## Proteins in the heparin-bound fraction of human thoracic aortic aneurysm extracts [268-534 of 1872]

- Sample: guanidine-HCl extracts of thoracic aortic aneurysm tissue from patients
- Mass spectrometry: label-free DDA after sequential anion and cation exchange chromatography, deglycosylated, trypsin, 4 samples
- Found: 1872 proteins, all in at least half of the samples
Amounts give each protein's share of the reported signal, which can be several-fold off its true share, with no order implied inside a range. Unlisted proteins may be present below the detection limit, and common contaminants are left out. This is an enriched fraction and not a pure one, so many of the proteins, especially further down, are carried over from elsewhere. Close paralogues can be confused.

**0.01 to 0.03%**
- A1BG (Alpha-1B-glycoprotein)
- ACTR3 (Actin-related protein 3)
- ACYP1 (Acylphosphatase-1)
- ADAMTSL1 (ADAMTS-like protein 1)
- ADAMTSL3 (ADAMTS-like protein 3)
- AIMP1 (Aminoacyl tRNA synthase complex-interacting multifunctional protein 1)
- AK1 (Adenylate kinase isoenzyme 1)
- AKR1C3 (Aldo-keto reductase family 1 member C3)
- ALDH1A1 (Aldehyde dehydrogenase 1A1)
- ALDOC (Fructose-bisphosphate aldolase C)
- ANXA4 (Annexin A4)
- APOB (Apolipoprotein B-100)
- ARHGAP1 (Rho GTPase-activating protein 1)
- ARPC1A (Actin-related protein 2/3 complex subunit 1A)
- ARPC1B (Actin-related protein 2/3 complex subunit 1B)
- ARPC2 (Actin-related protein 2/3 complex subunit 2)
- ASPN (Asporin)
- C1QA (Complement C1q subcomponent subunit A)
- C1QB (Complement C1q subcomponent subunit B)
- C1QC (Complement C1q subcomponent subunit C)
- C1R (Complement C1r subcomponent)
- C2 (Complement C2)
- C5 (Complement C5)
- CA2 (Carbonic anhydrase 2)
- CALR (Calreticulin)
- CAPZA2 (F-actin-capping protein subunit alpha-2)
- CAPZB (F-actin-capping protein subunit beta)
- CAVIN3 (Caveolae-associated protein 3)
- CCDC80 (Coiled-coil domain-containing protein 80)
- CCL18 (C-C motif chemokine 18)
- CCN5 (CCN family member 5)
- CCT4 (T-complex protein 1 subunit delta)
- CD109 (CD109 antigen)
- CFI (Complement factor I)
- CFP (Properdin)
- CHMP1A (Charged multivesicular body protein 1a)
- CHMP2A (Charged multivesicular body protein 2a)
- CLIC1 (Chloride intracellular channel protein 1)
- CLIC4 (Chloride intracellular channel protein 4)
- CLIP1 (CAP-Gly domain-containing linker protein 1)
- CLTC (Clathrin heavy chain 1)
- CMA1 (Chymase)
- CNN2 (Calponin-2)
- CNPY3 (Protein canopy homolog 3)
- COL16A1 (Collagen alpha-1(XVI) chain)
- COL1A1 (Collagen alpha-1(I) chain)
- COL8A1 (Collagen alpha-1(VIII) chain)
- COMP (Cartilage oligomeric matrix protein)
- CORO1C (Coronin-1C)
- CRYZ (Quinone oxidoreductase)
- CSTB (Cystatin-B)
- CTHRC1 (Collagen triple helix repeat-containing protein 1)
- DAG1 (Dystroglycan 1)
- DENR (Density-regulated protein)
- DLG1 (Disks large homolog 1)
- DNAJB1 (DnaJ homolog subfamily B member 1)
- DNAJC8 (DnaJ homolog subfamily C member 8)
- DYNC1H1 (Cytoplasmic dynein 1 heavy chain 1)
- ECM1 (Extracellular matrix protein 1)
- EDF1 (Endothelial differentiation-related factor 1)
- EHD3 (EH domain-containing protein 3)
- EIF1 (Eukaryotic translation initiation factor 1)
- EIF3G (Eukaryotic translation initiation factor 3 subunit G)
- EIF4H (Eukaryotic translation initiation factor 4H)
- ELANE (Neutrophil elastase)
- EPS8 (Epidermal growth factor receptor kinase substrate 8)
- ERC1 (ELKS/Rab6-interacting/CAST family member 1)
- ERP29 (Endoplasmic reticulum resident protein 29)
- ESD (S-formylglutathione hydrolase)
- FBLN2 (Fibulin-2)
- FGL2 (Fibroleukin)
- FLNB (Filamin-B)
- GNB1 (Guanine nucleotide-binding protein G(I)/G(S)/G(T) subunit beta-1)
- GPI (Glucose-6-phosphate isomerase)
- GSR (Glutathione reductase, mitochondrial)
- GSTO1 (Glutathione S-transferase omega-1)
- H2AC18/H2AC11/H2AC14/… (Histone H2A type 2-A)
- H3-3A/H3C1/H3C15/… (Histone H3.3)
- HBG2 (Hemoglobin subunit gamma-2)
- HDGFL3 (Hepatoma-derived growth factor-related protein 3)
- HNRNPAB (Heterogeneous nuclear ribonucleoprotein A/B)
- HNRNPL (Heterogeneous nuclear ribonucleoprotein L)
- HNRNPM (Heterogeneous nuclear ribonucleoprotein M)
- HRG (Histidine-rich glycoprotein)
- HSP90AB4P (Putative heat shock protein HSP 90-beta 4)
- HSPA2 (Heat shock-related 70 kDa protein 2)
- HSPB6 (Heat shock protein beta-6)
- IGFBP2 (Insulin-like growth factor-binding protein 2)
- IGFBP3 (Insulin-like growth factor-binding protein 3)
- IGHV3-7/IGHV3-48/IGHV3-11/… (Immunoglobulin heavy variable 3-7)
- IGHV3OR16-9 (Immunoglobulin heavy variable 3/OR16-9 (non-functional))
- IGKV3-20 (Immunoglobulin kappa variable 3-20)
- ILF3 (Interleukin enhancer-binding factor 3)
- ILK (Scaffold protein ILK)
- ITGA8 (Integrin alpha-8)
- ITIH2 (Inter-alpha-trypsin inhibitor heavy chain H2)
- KIF5B (Kinesin-1 heavy chain)
- LAMA5 (Laminin subunit alpha-5)
- LDB3 (LIM domain-binding protein 3)
- LGALS3 (Galectin-3)
- LIMS1 (LIM and senescent cell antigen-like-containing domain protein 1)
- MCAM (Cell surface glycoprotein MUC18)
- MCTS1/MCTS2 (Malignant T-cell-amplified sequence 1)
- MDH2 (Malate dehydrogenase, mitochondrial)
- MST1 (Hepatocyte growth factor-like protein)
- MYO1D (Unconventional myosin-Id)
- NPNT (Nephronectin)
- OLFML1 (Olfactomedin-like protein 1)
- OLFML3 (Olfactomedin-like protein 3)
- OTOGL (Otogelin-like protein)
- PAWR (PRKC apoptosis WT1 regulator protein)
- PCBP1 (Poly(rC)-binding protein 1)
- PCYOX1 (Prenylcysteine oxidase 1)
- PDIA4 (Protein disulfide-isomerase A4)
- PDIA5 (Protein disulfide-isomerase A5)
- PDLIM2 (PDZ and LIM domain protein 2)
- PFKP (ATP-dependent 6-phosphofructokinase, platelet type)
- PGAM1 (Phosphoglycerate mutase 1)
- PGM1 (Phosphoglucomutase-1)
- PICALM (Phosphatidylinositol-binding clathrin assembly protein)
- PLPBP (Pyridoxal phosphate homeostasis protein)
- PPP1CB/PPP1CA/PPP1CC (Serine/threonine-protein phosphatase PP1-beta catalytic subunit)
- PRDX2 (Peroxiredoxin-2)
- PRKAR2A (cAMP-dependent protein kinase type II-alpha regulatory subunit)
- PRKG1 (cGMP-dependent protein kinase 1)
- PSMA7/PSMA8 (Proteasome subunit alpha type-7)
- PYGB (Glycogen phosphorylase, brain form)
- RAC1/RAC3/RAC2 (Ras-related C3 botulinum toxin substrate 1)
- RAP1A (Ras-related protein Rap-1A)
- RNH1 (Ribonuclease inhibitor)
- ROCK1 (Rho-associated protein kinase 1)
- RPL30 (Large ribosomal subunit protein eL30)
- RPS12 (Small ribosomal subunit protein eS12)
- RPS20 (Small ribosomal subunit protein uS10)
- RPS3 (Small ribosomal subunit protein uS3)
- RRAS (Ras-related protein R-Ras)
- RRBP1 (Ribosome-binding protein 1)
- RTN4 (Reticulon-4)
- S100A4 (Protein S100-A4)
- SCUBE3 (Signal peptide, CUB and EGF-like domain-containing protein 3)
- SEPTIN11 (Septin-11)
- SEPTIN2 (Septin-2)
- SEPTIN7 (Septin-7)
- SEPTIN9 (Septin-9)
- SERPING1 (Plasma protease C1 inhibitor)
- SF1 (Splicing factor 1)
- STAB1 (Stabilin-1)
- STIP1 (Stress-induced-phosphoprotein 1)
- SVIL (Supervillin)
- SYNE1 (Nesprin-1)
- SYNPO2 (Synaptopodin-2)
- TCP1 (T-complex protein 1 subunit alpha)
- THBS4 (Thrombospondin-4)
- TMPO (Lamina-associated polypeptide 2, isoform alpha)
- TPSAB1/TPSB2 (Tryptase alpha/beta-1)
- TUBB (Tubulin beta chain)
- TXN (Thioredoxin)
- TXNRD1 (Thioredoxin reductase 1, cytoplasmic)
- UBE2I (SUMO-conjugating enzyme UBC9)
- UBE2L3/UBE2L5 (Ubiquitin-conjugating enzyme E2 L3)
- VAPA (Vesicle-associated membrane protein-associated protein A)
- VAT1 (Synaptic vesicle membrane protein VAT-1 homolog)
- ZYX (Zyxin)

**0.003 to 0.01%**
- ACAN (Aggrecan core protein)
- AHCY (Adenosylhomocysteinase)
- AHNAK2 (Protein AHNAK2)
- APEX1 (DNA repair nuclease/redox regulator APEX1)
- ARCN1 (Coatomer subunit delta)
- ARF4 (ADP-ribosylation factor 4)
- ARHGDIA (Rho GDP-dissociation inhibitor 1)
- ARPC4 (Actin-related protein 2/3 complex subunit 4)
- BLVRB (Flavin reductase (NADPH))
- C9 (Complement component C9)
- CAT (Catalase)
- CCT8 (T-complex protein 1 subunit theta)
- CD5L (CD5 antigen-like)
- CDC42 (Cell division control protein 42 homolog)
- CES1 (Liver carboxylesterase 1)
- CHMP1B (Charged multivesicular body protein 1b)
- CKAP5 (Cytoskeleton-associated protein 5)
- CLEC3B (Tetranectin)
- CNRIP1 (CB1 cannabinoid receptor-interacting protein 1)
- COL1A2 (Collagen alpha-2(I) chain)
- CYCS (Cytochrome c)
- DCTN1 (Dynactin subunit 1)
- DEFA3/DEFA1 (Neutrophil defensin 3)
- DNAJB4 (DnaJ homolog subfamily B member 4)
- DNAJC3 (DnaJ homolog subfamily C member 3)
- EEF1G (Elongation factor 1-gamma)
- EFEMP2 (EGF-containing fibulin-like extracellular matrix protein 2)
- EFHD1 (EF-hand domain-containing protein D1)
- EHD4 (EH domain-containing protein 4)
- ENPP1 (Ectonucleotide pyrophosphatase/phosphodiesterase family member 1)
- EPB41L2 (Band 4.1-like protein 2)
- EPRS1 (Bifunctional glutamate/proline--tRNA ligase)
- F13A1 (Coagulation factor XIII A chain)
- F9 (Coagulation factor IX)
- G6PD (Glucose-6-phosphate 1-dehydrogenase)
- GDI1 (Rab GDP dissociation inhibitor alpha)
- GGH (Gamma-glutamyl hydrolase)
- GLG1 (Golgi apparatus protein 1)
- HDAC1 (Histone deacetylase 1)
- HDLBP (Vigilin)
- HGF (Hepatocyte growth factor)
- HINT1 (Adenosine 5'-monophosphoramidase HINT1)
- HIVEP3 (Transcription factor HIVEP3)
- HSPA5 (Endoplasmic reticulum chaperone BiP)
- IGF2 (Insulin-like growth factor 2)
- IGHV4-39/IGHV4-59/IGHV4-38-2/… (Immunoglobulin heavy variable 4-39)
- IGKV2D-29/IGKV2-29/IGKV2D-26 (Immunoglobulin kappa variable 2D-29)
- IGKV4-1 (Immunoglobulin kappa variable 4-1)
- ITGAV (Integrin alpha-V)
- LASP1 (LIM and SH3 domain protein 1)
- LECT2 (Leukocyte cell-derived chemotaxin-2)
- LTBP4 (Latent-transforming growth factor beta-binding protein 4)
- MATN2 (Matrilin-2)
- MEGF6 (Multiple epidermal growth factor-like domains protein 6)
- MINPP1 (Multiple inositol polyphosphate phosphatase 1)
- MYO1C (Unconventional myosin-Ic)
- MYOF (Myoferlin)
- NDUFA8 (NADH dehydrogenase [ubiquinone] 1 alpha subcomplex subunit 8)
- NID1 (Nidogen-1)
- OLA1 (Obg-like ATPase 1)
- PARK7 (Parkinson disease protein 7)
- PDCD10 (Programmed cell death protein 10)
- PDCD6IP (Programmed cell death 6-interacting protein)
- PFKM (ATP-dependent 6-phosphofructokinase, muscle type)
- PGLYRP2 (N-acetylmuramoyl-L-alanine amidase)
- PLTP (Phospholipid transfer protein)
- PPP2R1A (Serine/threonine-protein phosphatase 2A 65 kDa regulatory subunit A alpha isoform)
- PSIP1 (PC4 and SFRS1-interacting protein)
- PSMB1 (Proteasome subunit beta type-1)
- PURA (Transcriptional activator protein Pur-alpha)
- RAB11B/RAB11A (Ras-related protein Rab-11B)
- RAB23 (Ras-related protein Rab-23)
- RAB5C (Ras-related protein Rab-5C)
- RAB6A (Ras-related protein Rab-6A)
- RAB7A (Ras-related protein Rab-7a)
- RACK1 (Small ribosomal subunit protein RACK1)
- RAN (GTP-binding nuclear protein Ran)
- RNASE6 (Ribonuclease K6)
- S100A10 (Protein S100-A10)
- SELENBP1 (Methanethiol oxidase)
- SELENOP (Selenoprotein P)
- SERPINB1 (Leukocyte elastase inhibitor)
- SERPIND1 (Heparin cofactor 2)
- SERPINE2 (Glia-derived nexin)
- SLC25A4 (ADP/ATP translocase 1)
- SMOC2 (SPARC-related modular calcium-binding protein 2)
- SNRPA (U1 small nuclear ribonucleoprotein A)
- SNU13 (NHP2-like protein 1)
- TALDO1 (Transaldolase)
- THUMPD1 (THUMP domain-containing protein 1)
- TIMP3 (Metalloproteinase inhibitor 3)
- TJP2 (Tight junction protein 2)
- TOR1AIP1 (Torsin-1A-interacting protein 1)
- TPPP (Tubulin polymerization-promoting protein)
- TRIP6 (Thyroid receptor-interacting protein 6)
- TTR (Transthyretin)
- TUBA1A/TUBA3D/TUBA3C/… (Tubulin alpha-1A chain)
- UACA (Uveal autoantigen with coiled-coil domains and ankyrin repeats)
- UGP2 (UTP--glucose-1-phosphate uridylyltransferase)
- USP14 (Ubiquitin carboxyl-terminal hydrolase 14)
- VCP (Transitional endoplasmic reticulum ATPase)
- VDAC2 (Non-selective voltage-gated ion channel VDAC2)
- VPS35 (Vacuolar protein sorting-associated protein 35)
- YARS1 (Tyrosine--tRNA ligase, cytoplasmic)